== Eukaryotic translation initiation factor 2 subunit 3 (EIF2S3) in Gallus gallus [Q5ZMS3] ==

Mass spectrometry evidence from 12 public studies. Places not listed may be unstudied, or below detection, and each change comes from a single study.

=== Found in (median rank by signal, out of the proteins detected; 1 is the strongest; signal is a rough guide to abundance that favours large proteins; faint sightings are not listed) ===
- DT40 cells  #150 of 5100 (2 studies, 140 to 160)
- DF-1 cells  #180 of 2800 (1 study)
- DF-1 cells (Gallus gallus with Infectious bursal disease virus)  #190 of 2900 (1 study)
- egg tooth  #150 of 1400 (1 study)
- chondrogenic micromass culture  #310 of 5900 (1 study)
- upper beak epithelium  #190 of 1500 (1 study)
- bursa of Fabricius (Gallus gallus with Reticuloendotheliosis virus)  #390 of 5600 (1 study)
- brain  #470 of 6300 (1 study)
- midbrain  #460 of 5800 (1 study)
- liver  #640 of 3300 (2 studies, 540 to 750)
- skeletal muscle  #380 of 1000 (1 study)
- breast muscle  #440 of 1300 (1 study)
- embryonic fibroblasts  #700 of 2300 (1 study)

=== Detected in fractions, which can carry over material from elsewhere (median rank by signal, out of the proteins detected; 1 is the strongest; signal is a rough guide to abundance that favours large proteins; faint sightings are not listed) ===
- DT40 cells, chromatin  #490 of 4200 (1 study)